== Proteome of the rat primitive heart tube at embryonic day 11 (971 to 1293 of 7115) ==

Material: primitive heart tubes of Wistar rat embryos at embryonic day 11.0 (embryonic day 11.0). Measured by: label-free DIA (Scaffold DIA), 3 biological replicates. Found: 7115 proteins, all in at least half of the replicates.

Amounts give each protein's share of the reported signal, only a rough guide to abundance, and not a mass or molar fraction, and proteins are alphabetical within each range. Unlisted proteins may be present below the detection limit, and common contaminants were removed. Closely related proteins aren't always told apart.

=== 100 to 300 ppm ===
Abracl (ABRA C-terminal-like protein); Acaa2 (3-ketoacyl-CoA thiolase, mitochondrial); Acadm (Medium-chain specific acyl-CoA dehydrogenase, mitochondrial); Acads (Short-chain specific acyl-CoA dehydrogenase, mitochondrial); Ahsg (Alpha-2-HS-glycoprotein); Alyref (Aly/REF export factor); Ampd2 (AMP deaminase 2); Ap3b1 (AP-3 complex subunit beta); Arfgap2 (ADP-ribosylation factor GTPase-activating protein 2); Birc6 (Baculoviral IAP repeat-containing 6); Cars (Cysteinyl-tRNA synthetase); Ccar2 (Cell cycle and apoptosis regulator 2); Ccdc58 (Coiled-coil domain-containing protein 58); Ccdc6 (Coiled-coil domain-containing 6); Cdc73 (Parafibromin); Chordc1 (Cysteine and histidine-rich domain-containing protein 1); Ckb (Creatine kinase B-type); Clasp1 (Cytoplasmic linker-associated protein 1); Cops2 (COP9 signalosome complex subunit 2); Cops7a (COP9 signalosome subunit 7A); Cox6b1 (Cytochrome c oxidase subunit); Crkl (Crk-like protein); Cspg4 (Chondroitin sulfate proteoglycan 4); Cul4b (Cullin 4B); Dbnl (Drebrin-like protein); Ddx39a (ATP-dependent RNA helicase DDX39A); Dhx30 (ATP-dependent RNA helicase DHX30); Dnajc2 (DnaJ homolog subfamily C member 2).
Dnajc9 (DnaJ (Hsp40) homolog, subfamily C, member 9 (Predicted)); Dpp3 (Dipeptidyl peptidase 3); Drg1 (Developmentally-regulated GTP-binding protein 1); Eif2s3 (Eukaryotic translation initiation factor 2 subunit 3, X-linked); Eif4e (Eukaryotic translation initiation factor 4E); Elp2 (Elongator complex protein 2); Emc1 (ER membrane protein complex subunit 1); Eml2 (Echinoderm microtubule-associated protein-like 2); Ezr (Ezrin); Fkbp2 (Peptidylprolyl isomerase); G3bp2 (G3BP stress granule assembly factor 2); Gar1 (H/ACA ribonucleoprotein complex subunit 1); Gatad2a (GATA zinc finger domain-containing 2A); Gatm (Glycine amidinotransferase, mitochondrial); Gemin5 (Gem (nuclear organelle)-associated protein 5); Gnb1 (Guanine nucleotide-binding protein G(I)/G(S)/G(T) subunit beta-1); Gps1 (COP9 signalosome complex subunit 1); Hdac1 (Histone deacetylase 1); Hmga1 (High mobility group protein HMG-I/HMG-Y); Hnrnpdl (Heterogeneous nuclear ribonucleoprotein D-like); Hspb7 (Heat shock protein beta-7); Kdm1a (Lysine-specific histone demethylase); Kif4a (Kinesin family member 4A); Klc1 (Kinesin light chain 1); Lama5 (Laminin subunit alpha 5); Lancl1 (Glutathione S-transferase LANCL1); Larp7 (La-related protein 7); LOC100359600 (Importin subunit alpha).
LOC108348180 (Signal recognition particle subunit SRP72); Map1 (T-kininogen 1); Mapk14 (Mitogen-activated protein kinase 14); Mat2b (Methionine adenosyltransferase 2 subunit beta); Mlec (Malectin); Mta1 (Metastasis-associated protein MTA1); Mta2 (Metastasis-associated 1 family, member 2); Mylk3 (Myosin light chain kinase 3); Napa (Alpha-soluble NSF attachment protein); Ndufa7 (Complex I-B14.5a); Ndufb11 (Complex I-ESSS); Ndufs3 (Complex I-30kD); Ndufs7 (Complex I-20kD); Ndufv1 (NADH dehydrogenase [ubiquinone] flavoprotein 1, mitochondrial); Nt5c2 (Cytosolic purine 5'-nucleotidase); Nup133 (Nucleoporin 133); Oat (Ornithine aminotransferase, mitochondrial); Opa1 (Dynamin-like GTPase OPA1, mitochondrial); Paf1 (RNA polymerase II-associated factor 1 homolog); Pelp1 (Proline-, glutamic acid- and leucine-rich protein 1); Pitrm1 (Pitrilysin metalloproteinase 1); Pmm2 (Phosphomannomutase); Pnn (Pinin); Pold1 (DNA polymerase delta catalytic subunit); Polr2b (DNA-directed RNA polymerase subunit beta); Ppil1 (Peptidyl-prolyl cis-trans isomerase); Ppp2r5a (Serine/threonine-protein phosphatase 2A 56 kDa regulatory subunit); Prkra (Interferon-inducible double-stranded RNA-dependent protein kinase activator A).
Psma2 (Proteasome subunit alpha type-2); Psma4 (Proteasome subunit alpha type-4); Psmd9 (26S proteasome non-ATPase regulatory subunit 9); Psme2 (Proteasome activator complex subunit 2); Rap1b (Ras-related protein Rap-1b); Rbm12 (Copine-1-like); Rbm17 (Splicing factor 45); Rbm38 (RNA-binding motif protein 38); Rbm8a (RNA-binding protein 8A); Rcc1 (LOC682908 protein); Rnpep (Aminopeptidase B); Rpa2 (Replication protein A 32 kDa subunit); Rps24 (Small ribosomal subunit protein eS24); Rrm2 (Ribonucleoside-diphosphate reductase subunit M2); Rsl1d1 (Ribosomal L1 domain-containing protein 1); Rsu1 (Ras suppressor protein 1); Sae1 (SUMO-activating enzyme subunit 1); Samm50 (Sorting and assembly machinery component 50 homolog); Sec61b (Protein transport protein Sec61 subunit beta); Septin11 (Septin-11); Slc25a13 (Electrogenic aspartate/glutamate antiporter SLC25A13, mitochondrial); Smarce1 (SWI/SNF-related matrix-associated actin-dependent regulator of chromatin subfamily E member 1); Srp54 (Signal recognition particle subunit SRP54); Srp68 (Signal recognition particle subunit SRP68); Stoml2 (Stomatin-like protein 2, mitochondrial); Supt6h (Transcription elongation factor spt6); Tmod1 (Tropomodulin-1); Tomm34 (Mitochondrial import receptor subunit TOM34).
Tra2b (Transformer-2 protein homolog beta); Trappc8 (Similar to TRS85 homolog (Predicted)); Txlna (Taxilin alpha); Uba2 (SUMO-activating enzyme subunit 2); Ube2o (Ubiquitin-conjugating enzyme E2O); Usp10 (Ubiquitin carboxyl-terminal hydrolase 10); Vps26a (Vacuolar protein sorting-associated protein 26A); Wars1 (Tryptophan--tRNA ligase, cytoplasmic); Wbp11 (WW domain-binding protein 11); Wnk1 (Serine/threonine-protein kinase WNK1); Xrn2 (5'-3' exoribonuclease); Zfp638 (Zinc finger protein 638); Zfr (Zinc finger RNA-binding protein).

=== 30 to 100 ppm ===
Acin1 (Apoptotic chromatin condensation inducer 1); Acsf2 (Medium-chain acyl-CoA ligase ACSF2, mitochondrial); Acy1a (Aminoacylase-1A); Adprh (ADP-ribosylhydrolase ARH1); Ahctf1 (AT hook-containing transcription factor 1); Aip (AH receptor-interacting protein); Alad (Delta-aminolevulinic acid dehydratase); Anapc1 (Anaphase-promoting complex subunit 1); Anxa7 (Annexin); Ap1m1 (AP-1 complex subunit mu-1); Ap3d1 (AP-3 complex subunit delta); Aqr (RNA helicase aquarius).
Arl8b (ADP-ribosylation factor-like protein 8B); Arpc1a (Actin-related protein 2/3 complex subunit 1A); Arpc5 (Actin-related protein 2/3 complex subunit 5); Arpp19 (cAMP-regulated phosphoprotein 19); Atp2b1 (Plasma membrane calcium-transporting ATPase 1); Bysl (Bystin); C1qbp (Complement component 1 Q subcomponent-binding protein, mitochondrial); Cald1 (Non-muscle caldesmon); Capns1 (Calpain small subunit 1); Cbx5 (Cbx5 protein); Cdc42bpb (Serine/threonine-protein kinase MRCK beta); Cdkn1c (CDKI protein long isoform).
Cfdp1 (Craniofacial development protein 1); Cfl2 (Cofilin 2); Cherp (Calcium homeostasis endoplasmic reticulum protein); Chtopl1 (Chromatin target of PRMT1-like 1); Cit (Citron rho-interacting kinase); Clasp2 (CLIP-associating protein 2); Clpx (ATP-dependent clpX-like chaperone, mitochondrial); Col4a2 (Collagen type IV alpha 2 chain); Coro7 (Coronin-7); Cp (Ceruloplasmin); Cpsf1 (Cleavage and polyadenylation-specific factor 1); Crk (Adapter molecule crk).
Cstf2 (Cleavage stimulation factor subunit 2); Cyfip1 (Cytoplasmic FMR1-interacting protein); Dcakd (Dephospho-CoA kinase domain-containing protein); Ddah2 (Putative hydrolase DDAH2); Ddx27 (RNA helicase); Ddx3x (RNA helicase); Decr1 (2,4-dienoyl-CoA reductase [(3E)-enoyl-CoA-producing], mitochondrial); Dkc1 (H/ACA ribonucleoprotein complex subunit DKC1); Dlg1 (Disks large homolog 1); Dnaja2 (DnaJ homolog subfamily A member 2); Dnajc13 (DnaJ heat shock protein family (Hsp40) member C13); Dnajc7 (DnaJ heat shock protein family (Hsp40) member C7).
Dnmt3a (DNA (cytosine-5)-methyltransferase 3A); Dock1 (Dedicator of cyto-kinesis 1); Dut (Deoxyuridine 5'-triphosphate nucleotidohydrolase); Dync1li2 (Cytoplasmic dynein 1 light intermediate chain 2); Dynll1 (Dynein light chain 1, cytoplasmic); Edc4 (Enhancer of mRNA-decapping protein 4); Eif1ax (Eukaryotic translation initiation factor 4C); Eif2a (Eukaryotic translation initiation factor 2A); Eif4a2 (Eukaryotic initiation factor 4A-II); Emb (Embigin); Emd (Emerin); Eml4 (EMAP-like 4).
Eps15l1 (Epidermal growth factor receptor pathway substrate 15-like 1); Ercc6l (ERCC excision repair 6-like, spindle assembly checkpoint helicase); Esd (S-formylglutathione hydrolase); Faf1 (FAS-associated factor 1); Far1 (Fatty acyl-CoA reductase 1); Farp1 (FERM, ARHGEF and pleckstrin domain-containing protein 1); Fkbp10 (Peptidylprolyl isomerase); Flii (FLII, actin-remodeling protein); Fyco1 (FYVE and coiled-coil domain autophagy adaptor 1); Gbf1 (Golgi brefeldin A-resistant guanine nucleotide exchange factor 1); Gclm (Glutamate--cysteine ligase regulatory subunit); Gfpt1 (Glutamine--fructose-6-phosphate aminotransferase [isomerizing] 1).
Grb2 (Growth factor receptor-bound protein 2); Grpel1 (GrpE protein homolog 1, mitochondrial); Grsf1 (G-rich RNA sequence-binding factor 1); Heatr1 (HEAT repeat-containing protein 1); Hmbs (Porphobilinogen deaminase); Hmgcs1 (Hydroxymethylglutaryl-CoA synthase, cytoplasmic); Hnrnpll (Heterogeneous nuclear ribonucleoprotein L-like); Hprt1 (Hypoxanthine-guanine phosphoribosyltransferase); Hsd17b10 (3-hydroxyacyl-CoA dehydrogenase type-2); Htatsf1 (HIV TAT specific factor 1 (Predicted)); Idh1 (Isocitrate dehydrogenase [NADP] cytoplasmic); Inppl1 (Phosphatidylinositol 3,4,5-trisphosphate 5-phosphatase 2).
Ivd (Isovaleryl-CoA dehydrogenase, mitochondrial); Kif11 (Kinesin family member 11); Lamp1 (Lysosome-associated membrane glycoprotein 1); Letm1 (Mitochondrial proton/calcium exchanger protein); Lgals1 (Galectin-1); LOC100911727 (DNA ligase); Lrp1 (Prolow-density lipoprotein receptor-related protein 1); Lsm14a (LSM14A mRNA-processing body assembly factor); Luc7l2 (LUC7-like 2 (S. cerevisiae)); Lyar (Cell growth-regulating nucleolar protein); Man2a1 (Alpha-mannosidase 2); Maoa (Amine oxidase [flavin-containing] A).
Map2k1 (Dual specificity mitogen-activated protein kinase kinase 1); Mfge8 (Lactadherin); Mogs (Mannosyl-oligosaccharide glucosidase); Msh2 (DNA mismatch repair protein Msh2); Myo1c (Unconventional myosin-Ic); Ncapd2 (Condensin complex subunit 1); Ndufa2 (NADH dehydrogenase [ubiquinone] 1 alpha subcomplex subunit 2); Ndufs8 (Complex I-23kD); Ndufv2 (NADH dehydrogenase [ubiquinone] flavoprotein 2, mitochondrial); Nmral1 (NmrA-like family domain-containing protein 1); Nop14 (NOP14 nucleolar protein); Nufip2 (Nuclear FMR1-interacting protein 2).
Nup107 (Nuclear pore complex protein Nup107); Nup43 (LOC683983 protein); Oga (Protein O-GlcNAcase); Otud4 (Ubiquitinyl hydrolase 1); Papss1 (3'-phosphoadenosine-5'-phosphosulfate synthase); Pbrm1 (Polybromo 1); Pc (Pyruvate carboxylase, mitochondrial); Pcm1 (Pericentriolar material 1); Pcnp (PEST proteolytic signal-containing nuclear protein); Pdcl3 (Phosducin-like protein 3); Pds5b (Sister chromatid cohesion protein PDS5 homolog B); Pdxp (Chronophin).
Pgam5 (Serine/threonine-protein phosphatase PGAM5, mitochondrial); Pgm2 (Pgm2 protein); Pitpnb (Phosphatidylinositol transfer protein beta isoform); Plekha7 (Pleckstrin homology domain-containing A7); Pmpca (Mitochondrial-processing peptidase subunit alpha); Pmpcb (Mitochondrial-processing peptidase subunit beta); Pnpt1 (Polynucleotide phosphorylase 1); Pola1 (DNA polymerase alpha catalytic subunit); Ppic (Peptidyl-prolyl cis-trans isomerase); Ppif (Peptidyl-prolyl cis-trans isomerase F, mitochondrial); Ppih (Peptidyl-prolyl cis-trans isomerase); Ppm1g (Protein phosphatase 1G).
Ppp1r7 (Protein phosphatase 1 regulatory subunit 7); Ppp6r3 (Protein phosphatase 6, regulatory subunit 3); Prdx5 (Peroxiredoxin-5, mitochondrial); Prpf40a (Pre-mRNA processing factor 40 homolog A (Yeast) (Predicted)); Pspc1 (Paraspeckle component 1); Ptk7 (Protein tyrosine kinase 7); Pycr3 (Pyrroline-5-carboxylate reductase 3); Rab11b (Ras-related protein Rab-11B); Rab2a (Ras-related protein Rab-2A); Ranbp3 (RAN-binding protein 3); Rbm10 (RNA-binding protein 10); Rbm3 (RNA-binding protein 3).
Rbm39 (RNA binding motif protein 39); Reep5 (Receptor expression-enhancing protein 5); Rnmt (mRNA cap guanine-N(7) methyltransferase); Rpl8 (Large ribosomal subunit protein uL2); Rps4x (Small ribosomal subunit protein eS4); Rrp1b (Ribosomal RNA-processing 1B); Sart1 (U4/U6.U5 tri-snRNP-associated protein 1); Sart3 (Spliceosome-associated factor 3, U4/U6 recycling protein); Sbds (Ribosome maturation protein SBDS); Sec13 (Protein SEC13 homolog); Sec23a (Protein transport protein SEC23); Sec61a1 (Protein transport protein Sec61 subunit alpha isoform 1).
Serpina3k (Serine protease inhibitor A3K); Serpina3l (Serine protease inhibitor A3L); Sf1 (Splicing factor 1); Sh3pxd2b (SH3 and PX domains 2B); Slc16a1 (Monocarboxylate transporter 1); Smchd1 (Structural maintenance of chromosomes flexible hinge domain-containing 1); Smu1 (WD40 repeat-containing protein SMU1); Snw1 (SNW domain-containing protein 1); Snx1 (Sorting nexin-1); Snx5 (Sorting nexin-5); Sparc (SPARC); Srpra (SRP receptor subunit alpha).
Srprb (Signal recognition particle receptor subunit beta); Stmn2 (Stathmin-2); Stub1 (E3 ubiquitin-protein ligase CHIP); Suclg2 (Succinate--CoA ligase); Surf4 (Surfeit locus protein 1); Tcea1 (Transcription elongation factor A protein 1); Tcof1 (Treacle ribosome biogenesis factor 1); Tecr (Very-long-chain enoyl-CoA reductase); Tfg (RCG52996, isoform CRA_a); Tjp2 (Tight junction protein 2); Tm9sf4 (Transmembrane 9 superfamily member 4); Tomm40 (Mitochondrial import receptor subunit TOM40 homolog).
Tp53bp1 (Tumor protein p53-binding protein 1); Trip13 (Pachytene checkpoint protein 2 homolog); Tsg101 (Tumor susceptibility gene 101 protein); Ttll12 (Tubulin tyrosine ligase-like 12); U2surp (U2 snRNP-associated SURP domain-containing); Ubtf (Nucleolar transcription factor 1); Uchl1 (Ubiquitin carboxyl-terminal hydrolase isozyme L1); Uchl3 (Ubiquitin carboxyl-terminal hydrolase isozyme L3); Uqcrb (Cytochrome b-c1 complex subunit 7); Usp28 (Ubiquitin carboxyl-terminal hydrolase 28); Utp20 (UTP20 small subunit processome component); Vasp (Vasodilator-stimulated phosphoprotein).
Vat1 (Synaptic vesicle membrane protein VAT-1 homolog); Vbp1 (Prefoldin subunit 3); Wdr18 (WD repeat-containing protein 18); Wdr36 (WD repeat domain 36); Yap1 (Transcriptional coactivator YAP1); Yme1l1 (ATP-dependent zinc metalloprotease YME1L1).